== lap2 (Leucine aminopeptidase 2), Schizosaccharomyces pombe [O94544] ==

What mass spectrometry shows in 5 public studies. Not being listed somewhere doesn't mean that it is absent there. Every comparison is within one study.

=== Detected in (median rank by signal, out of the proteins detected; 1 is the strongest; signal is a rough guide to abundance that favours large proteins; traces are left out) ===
  cultured cells: no. 620 of 2400 (3 studies, 360 to 770)

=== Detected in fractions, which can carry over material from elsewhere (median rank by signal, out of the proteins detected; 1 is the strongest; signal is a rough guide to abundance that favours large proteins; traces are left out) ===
  cultured cells, culture medium: no. 370 of 2800 (1 study)

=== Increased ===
  phosphate-free medium for 4 h vs before starvation — Schizosaccharomyces pombe whole-cell lysates — 1.5×
  phosphate-free medium for 8 h vs before starvation — Schizosaccharomyces pombe whole-cell lysates — 2×
  phosphate-free medium for 12 h vs before starvation — Schizosaccharomyces pombe whole-cell lysates — 2.2×
  phosphate-free medium for 24 h vs before starvation — Schizosaccharomyces pombe whole-cell lysates — 2.9×